# Drosophila melanogaster Dmel\CG34033 HDC05479

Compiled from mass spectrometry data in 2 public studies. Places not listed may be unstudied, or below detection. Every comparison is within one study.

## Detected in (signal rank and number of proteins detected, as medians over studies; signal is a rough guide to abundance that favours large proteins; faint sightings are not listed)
  male accessory gland	no. 210 of 1500 (1 study)
  female reproductive tract	no. 500 of 1700 (1 study)

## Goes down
  mating with iab-6cocu males vs mating with wild-type males — reproductive tract of adult mated female Drosophila melanogaster with ovaries removed — 3.4× (n=5)
  P. entomophila infection (6 h) vs uninfected — dissected guts of adult male Drosophila melanogaster — quantified only in male uninfected (n=5)
  P. entomophila infection (16 h) vs uninfected — dissected guts of adult male Drosophila melanogaster — quantified only in male uninfected (n=5)